# Eif4a3 (Eukaryotic initiation factor 4A-III) in Mus musculus [Q91VC3] (entries 1 to 239 of 478)

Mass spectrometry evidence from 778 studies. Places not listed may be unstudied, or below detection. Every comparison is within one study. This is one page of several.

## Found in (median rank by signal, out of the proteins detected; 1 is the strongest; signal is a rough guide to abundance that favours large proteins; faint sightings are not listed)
- bone marrow inflammatory monocytes [#110 of 6700 (1 study)]
- orthotopic ovarian tumor [#51 of 930 (1 study)]
- gastruloids [#120 of 5000 (1 study)]
- somites [#160 of 7500 (1 study)]
- lung adenocarcinoma cells [#140 of 5500 (1 study)]
- spermatocytes [#160 of 7000 (1 study)]
- anterior presomitic mesoderm [#170 of 7500 (1 study)]
- posterior presomitic mesoderm [#170 of 7400 (1 study)]
- B cells [#160 of 6000 (3 studies, 140 to 350)]
- kidney medullary cells [#130 of 4200 (1 study)]
- spleen B cells [#160 of 5900 (2 studies, 160 to 170)]
- spinal cord macrophages [#200 of 8400 (1 study)]
- head [#170 of 5800 (1 study)]
- Paneth cells [#150 of 4600 (1 study)]
- Paneth cells (Mus musculus with Salmonella enterica) [#160 of 4600 (1 study)]
- pluripotent stem cells [#200 of 7000 (1 study)]
- T cells [#180 of 5100 (4 studies, 120 to 440)]
- forebrain excitatory neurons [#180 of 4700 (1 study)]
- naive CD8+ T cells [#180 of 4700 (2 studies, 110 to 250)]
- hematopoietic progenitor cells [#230 of 6600 (1 study)]
- inhibitory forebrain neurons [#200 of 3800 (1 study)]
- intestinal epithelial cells [#290 of 7300 (1 study)]
- bone marrow pro/pre-B cells [#220 of 4200 (1 study)]
- mIMCD-3 cells [#240 of 5100 (2 studies, 180 to 300)]
- thymus [#310 of 7800 (3 studies, 230 to 460)]
- activated B cells [#310 of 7800 (2 studies, 250 to 360)]
- marginal zone B cells [#260 of 4900 (1 study)]
- colon (Mus musculus with Citrobacter rodentium) [#250 of 4700 (1 study)]
- splenic marginal zone B cells [#260 of 4900 (1 study)]
- cortical neurons (Mus musculus with West Nile virus) [#260 of 4800 (1 study)]
- pancreatic cancer organoids [#270 of 5100 (1 study)]
- neural retina [#310 of 6200 (2 studies, 280 to 330)]
- natural killer cells [#270 of 4600 (2 studies, 260 to 280)]
- forebrain [#350 of 7600 (1 study)]
- blood progenitor cells [#360 of 8300 (1 study)]
- cytotoxic T cells [#330 of 6600 (5 studies, 260 to 380)]
- cortical thymic epithelial cells [#220 of 2900 (1 study)]
- T-cell blasts [#260 of 4100 (1 study)]
- J774A.1 cells [#320 of 5900 (1 study)]
- MutuDC cells [#350 of 6400 (1 study)]
- Th2 cells [#370 of 7200 (2 studies, 240 to 500)]
- cultured microglia [#370 of 7000 (1 study)]
- retinal progenitor cells [#310 of 4700 (1 study)]
- cortical GFP-negative cells [#280 of 3900 (2 studies, 180 to 380)]
- activated CD4+ T cells [#310 of 4600 (2 studies)]
- BMA3.1A7 cells [#340 of 5500 (1 study)]
- MEF cells [#320 of 5100 (1 study)]
- preMegE bone marrow progenitors [#300 of 4200 (1 study)]
- glomerular endothelial cells [#290 of 4000 (1 study)]
- rod photoreceptors [#150 of 1100 (1 study)]
- tail tendon [#220 of 2300 (1 study)]
- CD4+ T cells [#360 of 6100 (9 studies, middle half 310 to 490)]
- embryo head [#410 of 7400 (1 study)]
- preCFU-E bone marrow progenitors [#320 of 4400 (1 study)]
- embryonic stem cells [#340 of 4900 (26 studies, middle half 270 to 460)]
- fibroblasts [#390 of 6400 (2 studies, 210 to 560)]
- neural stem cells [#290 of 3600 (4 studies, 260 to 380)]
- Th17 cells [#330 of 4600 (2 studies, 260 to 400)]
- spermatogonia [#380 of 5900 (2 studies, 170 to 580)]
- immortalized macrophages [#290 of 3400 (2 studies, 280 to 310)]
- lung tumor [#360 of 5000 (2 studies, 300 to 420)]
- CD8+ T cells [#420 of 6500 (15 studies, middle half 330 to 480)]
- activated splenocytes [#370 of 5000 (1 study)]
- spinal cord stem cell cultures [#380 of 4900 (1 study)]
- cerebral microvessels [#260 of 2300 (1 study)]
- alveolar type 2 cells [#340 of 3700 (1 study)]
- LM3 cells [#420 of 5800 (1 study)]
- small cell lung cancer cells [#430 of 5700 (1 study)]
- mesangial cells [#350 of 3500 (1 study)]
- bone marrow monocytes [#390 of 4100 (1 study)]
- C2C12 cells [#470 of 6100 (2 studies, 150 to 790)]
- pre-B cells [#330 of 3000 (2 studies, 330 to 340)]
- round spermatids [#480 of 6100 (2 studies, 270 to 690)]
- Hepa 1-6 cells [#480 of 6100 (2 studies, 130 to 830)]
- intestinal organoids [#420 of 4600 (3 studies, 310 to 830)]
- Neuro-2a cells [#450 of 5200 (4 studies, 270 to 710)]
- small intestine epithelium [#400 of 4200 (2 studies, 340 to 470)]
- Y1 cells [#360 of 3400 (1 study)]
- kidney glomerulus [#600 of 8800 (1 study)]
- BV-2 cells [#500 of 6000 (5 studies, 82 to 780)]
- spleen T cells [#380 of 3300 (1 study)]
- cone photoreceptors [#220 of 1100 (1 study)]
- glomeruli [#640 of 9700 (1 study)]
- cardiac outflow tract [#520 of 6200 (1 study)]
- podocytes [#390 of 3500 (1 study)]
- EpH4 cells [#280 of 1800 (1 study)]
- naive CD4+ T cells [#400 of 3500 (4 studies, 310 to 690)]
- neocortex [#490 of 5100 (1 study)]
- preosteoclasts [#510 of 5600 (1 study)]
- splenic CD4+ T cells [#280 of 1700 (1 study)]
- RAW264.7 cells [#490 of 5100 (4 studies, 490 to 940)]
- muscle satellite cells [#360 of 2700 (1 study)]
- splenic red pulp macrophages [#560 of 6400 (1 study)]
- AML cells [#530 of 5600 (1 study)]
- immortalized bone marrow-derived macrophages [#470 of 4400 (5 studies, 380 to 1400)]
- pancreatic epithelial cells [#520 of 5400 (1 study)]
- Hoxb8 progenitor cells [#490 of 4800 (1 study)]
- IMG microglial cells [#630 of 7700 (2 studies, 620 to 630)]
- cancer-associated fibroblasts [#530 of 5500 (1 study)]
- spleen [#560 of 6100 (13 studies, middle half 430 to 830)]
- cortical neurons [#500 of 4900 (9 studies, middle half 360 to 800)]
- RIL-175 cells [#320 of 1900 (1 study)]
- Ba/F3 cells [#510 of 4900 (3 studies, 350 to 670)]
- B16-F10 cells [#630 of 7400 (1 study)]
- iKras PDAC cells [#520 of 5100 (1 study)]
- neuroblastoma tumor [#660 of 8200 (2 studies, 440 to 880)]
- lymph node T cells [#610 of 7000 (1 study)]
- CLU177 cells [#480 of 4100 (1 study)]
- γδT17 cells [#590 of 6100 (1 study)]
- Pfa1 cells [#490 of 4100 (1 study)]
- muscle stem cells [#590 of 5900 (2 studies, 580 to 590)]
- embryo [#570 of 5400 (2 studies, 190 to 940)]
- microglia [#580 of 5600 (10 studies, middle half 380 to 760)]
- embryonic fibroblasts [#550 of 4800 (26 studies, middle half 410 to 700)]
- primary myoblasts [#560 of 5000 (2 studies, 360 to 770)]
- ML-1 cells [#660 of 7000 (1 study)]
- peritoneal macrophages [#660 of 6800 (1 study)]
- N9 microglia [#640 of 6300 (1 study)]
- ovary [#670 of 6900 (2 studies, 580 to 760)]
- CT26 cells [#370 of 2100 (1 study)]
- peritoneal mast cells [#560 of 4700 (1 study)]
- calvaria [#550 of 4600 (1 study)]
- MH22a cells [#650 of 6300 (1 study)]
- colon epithelium (Mus musculus with Citrobacter rodentium) [#650 of 6300 (1 study)]
- pancreatic cancer cells [#690 of 7100 (1 study)]
- ileum [#510 of 3800 (2 studies, 500 to 530)]
- lung tumor-derived cells [#350 of 1800 (1 study)]
- distal colon [#640 of 6000 (1 study)]
- peritoneal exudate cells [#580 of 4700 (1 study)]
- NSC-34 cells [#670 of 6300 (1 study)]
- neural progenitor cells [#410 of 2400 (3 studies, 360 to 570)]
- blood basophils [#520 of 3700 (1 study)]
- cortical cultures (Mus musculus with Human alphaherpesvirus 1) [#550 of 4100 (1 study)]
- retina [#490 of 3100 (15 studies, middle half 410 to 600)]
- proximal colon [#690 of 5900 (1 study)]
- leukemia stem cells [#700 of 6100 (2 studies, 500 to 890)]
- NIH-3T3 cells [#580 of 4300 (9 studies, middle half 500 to 590)]
- activated T cells [#440 of 2300 (1 study)]
- hepatoma cells [#870 of 8600 (1 study)]
- reprogrammed hepatocytes [#580 of 3800 (1 study)]
- E0771 cells [#720 of 6000 (1 study)]
- AML12 cells [#600 of 4100 (3 studies, 560 to 850)]
- hematopoietic stem cells [#370 of 1500 (3 studies, 250 to 390)]
- paw skin [#800 of 6900 (2 studies, 710 to 890)]
- blastocyst [#620 of 4200 (5 studies, 340 to 680)]
- Hoxb8-FL cells [#500 of 2600 (1 study)]
- reticulocytes [#430 of 2000 (1 study)]
- Hoxb8-derived neutrophils [#620 of 3900 (1 study)]
- glomerulus [#640 of 4200 (5 studies, 420 to 1100)]
- lung fibroblasts [#830 of 7100 (1 study)]
- monocytic MDSCs [#430 of 1900 (1 study)]
- LLC cells [#730 of 5500 (1 study)]
- cortical cultures [#650 of 4200 (1 study)]
- spinal cord neural stem cells [#730 of 5400 (1 study)]
- primary neurons [#960 of 9200 (1 study)]
- embryonic cerebral cortex [#790 of 6200 (2 studies, 550 to 1000)]
- dorsal root ganglion macrophages [#430 of 1900 (1 study)]
- forearm bone [#810 of 6400 (1 study)]
- MIN6 cells [#760 of 5600 (2 studies, 630 to 900)]
- hepatocellular carcinoma tumor [#340 of 1100 (1 study)]
- granulosa cells [#580 of 3200 (1 study)]
- CGR8 cells [#800 of 6000 (1 study)]
- synovial fluid cells [#580 of 3100 (1 study)]
- blood myeloid cells [#810 of 6000 (1 study)]
- bone marrow-derived macrophages [#690 of 4300 (12 studies, middle half 400 to 840)]
- dentate gyrus granule cell layer [#650 of 3700 (1 study)]
- bone marrow [#710 of 4400 (4 studies, 460 to 920)]
- lung neutrophils [#690 of 4000 (2 studies, 440 to 930)]
- nucleus pulposus [#710 of 4300 (1 study)]
- pelvis [#860 of 6100 (1 study)]
- back skin [#670 of 3600 (1 study)]
- large intestine [#970 of 7300 (1 study)]
- NCU10K cells [#690 of 3600 (1 study)]
- bEnd.3 cells [#840 of 5300 (2 studies, 570 to 1100)]
- lineage-negative bone marrow cells [#730 of 4000 (1 study)]
- osteoclasts [#680 of 3400 (1 study)]
- olfactory bulb [#710 of 3600 (3 studies, 520 to 900)]
- lung [#900 of 5700 (19 studies, middle half 640 to 1200)]
- testis [#850 of 5200 (9 studies, middle half 610 to 890)]
- morula [#600 of 2400 (4 studies, 470 to 1100)]
- forepaw [#710 of 3500 (1 study)]
- bone marrow neutrophils [#770 of 4000 (3 studies, 320 to 940)]
- colon crypt stem cells [#490 of 1600 (1 study)]
- late 2-cell embryo [#880 of 5200 (2 studies, 720 to 1000)]
- mammary tumor cells [#640 of 2800 (2 studies, 500 to 780)]
- tenocytes [#960 of 6200 (1 study)]
- type II pneumocytes [#490 of 1600 (1 study)]
- liver sinusoidal endothelial cells [#990 of 6500 (1 study)]
- colon epithelial cells [#850 of 4700 (5 studies, 350 to 1200)]
- thoracic aorta [#1100 of 7900 (1 study)]
- lymph node fibroblastic reticular cells [#650 of 2800 (1 study)]
- Pfa1 embryonic fibroblasts [#550 of 1900 (1 study)]
- femur [#780 of 3700 (2 studies, 610 to 940)]
- J774A.1 cells (Mus musculus with Mycobacterium smegmatis) [#250 of 390 (1 study)]
- pancreatic islets [#980 of 5700 (6 studies, 400 to 1500)]
- Purkinje cells [#660 of 2600 (1 study)]
- cardiac endothelial cells [#600 of 2100 (1 study)]
- jejunum [#960 of 5400 (3 studies, 250 to 1100)]
- colon absorptive progenitor cells [#530 of 1600 (1 study)]
- MII oocytes [#940 of 5200 (3 studies, 830 to 1300)]
- alveolar macrophages [#840 of 4000 (1 study)]
- cecal submucosal edema [#610 of 2100 (1 study)]
- colon enterocytes [#520 of 1500 (1 study)]
- MPC3 cells [#680 of 2500 (1 study)]
- stomach [#1200 of 7700 (3 studies, 800 to 1500)]
- small intestine [#1100 of 6000 (2 studies, 600 to 1500)]
- B16 cells [#1000 of 5600 (1 study)]
- 8-cell embryo [#600 of 1900 (4 studies, 470 to 750)]
- intestinal crypts [#850 of 3800 (2 studies, 740 to 960)]
- calvarial osteoblasts [#970 of 4800 (1 study)]
- bone marrow stromal cells [#400 of 800 (1 study)]
- ear dermis [#620 of 2000 (1 study)]
- TtT/GF cells [#630 of 2000 (1 study)]
- heart infarct border zone [#770 of 2900 (1 study)]
- subcutaneous adipose tissue [#1100 of 6200 (2 studies, 390 to 1900)]
- visceral adipose tissue [#1100 of 6300 (2 studies, 380 to 1900)]
- gastric epithelial cells [#950 of 4400 (1 study)]
- brainstem [#1000 of 5000 (2 studies, 760 to 1300)]
- RAW264.7 cells (Mus musculus with Streptococcus suis) [#760 of 2800 (1 study)]
- epididymal white adipose tissue [#1000 of 4800 (3 studies, 930 to 2000)]
- dorsal root ganglion [#1300 of 7900 (3 studies, 1200 to 1500)]
- fetal liver HSPCs [#900 of 3800 (1 study)]
- cerebellum [#990 of 4500 (10 studies, middle half 750 to 1100)]
- liver-recruited macrophages [#1000 of 4600 (1 study)]
- kidney (Mus musculus with Mouse kidney parvovirus) [#680 of 2100 (1 study)]
- Hoxb8-derived macrophages [#1100 of 5100 (2 studies, 770 to 1400)]
- induced regulatory T cells [#930 of 3800 (1 study)]
- mixed forebrain culture [#880 of 3300 (1 study)]
- sciatic nerve [#1100 of 5500 (6 studies, 360 to 1800)]
- brain endothelial cells [#1000 of 4300 (5 studies, 380 to 1400)]
- KP-1 cells [#930 of 3600 (1 study)]
- cecum [#1000 of 4200 (1 study)]
- late 1-cell embryo [#1100 of 5200 (2 studies, 900 to 1300)]
- colon tuft cells [#450 of 830 (1 study)]
- intestine [#1400 of 7600 (3 studies, 1000 to 1800)]
- bone marrow-derived dendritic cells (Mus musculus with Murine coronavirus) [#810 of 2600 (1 study)]
- 4-cell embryo [#670 of 1700 (4 studies, 500 to 970)]
- lens [#900 of 3100 (2 studies, 690 to 1100)]
- skin [#820 of 2600 (3 studies, 600 to 1200)]